# Macaca fascicularis NADH dehydrogenase [ubiquinone] 1 beta subcomplex subunit 3 (NDUFB3)

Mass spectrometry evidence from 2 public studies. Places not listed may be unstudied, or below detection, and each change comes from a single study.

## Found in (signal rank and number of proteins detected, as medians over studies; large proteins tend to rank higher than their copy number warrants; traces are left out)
cerebral cortex	#1600 of 5300 (1 study)
spinal cord	#2200 of 5200 (1 study)

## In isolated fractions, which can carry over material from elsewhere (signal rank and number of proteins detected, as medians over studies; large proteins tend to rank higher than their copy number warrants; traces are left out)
cerebral cortex, synaptosomes	#440 of 7900 (1 study)